BT_2631 – Glycoside hydrolase family 73, Bacteroides thetaiotaomicron

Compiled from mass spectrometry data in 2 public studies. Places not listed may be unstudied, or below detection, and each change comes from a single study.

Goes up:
  yeast protein vs glucose as sole carbon source, in Bacteroides thetaiotaomicron VPI-5482 cultures in minimal medium: 6.7x (n=3)
  rokA deletion in ppGpp0 background vs ppGpp0 alone, in whole cells of Bacteroides thetaiotaomicron VPI-5482: 1.6x (n=6)

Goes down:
  egg-white protein vs yeast protein as sole carbon source, in Bacteroides thetaiotaomicron VPI-5482 cultures in minimal medium: 5.6x (n=4)